## NCU01340 (HD domain-containing protein), Neurospora crassa

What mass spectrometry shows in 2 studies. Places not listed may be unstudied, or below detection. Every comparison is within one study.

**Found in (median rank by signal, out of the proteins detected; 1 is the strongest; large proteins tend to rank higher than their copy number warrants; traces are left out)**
* cultured cells	no. 1900 of 3600 (1 study)
* mycelium	no. 1900 of 3600 (1 study)
* conidia	no. 2500 of 3600 (1 study)